Toxoplasma gondii TGGT1_319730 (YOU2 family C2C2 zinc finger protein)

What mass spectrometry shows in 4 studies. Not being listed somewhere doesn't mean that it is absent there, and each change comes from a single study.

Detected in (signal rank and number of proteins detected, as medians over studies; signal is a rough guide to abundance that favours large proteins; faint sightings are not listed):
- tachyzoites; rank 980 of 4400 (3 studies, 890 to 1800)
- cultured cells; rank 840 of 2600 (1 study)

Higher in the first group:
- iron depletion (deferoxamine) vs control — Toxoplasma gondii GT1 tachyzoites purified from infected human foreskin fibroblast cultures — 1.7-fold (n=3)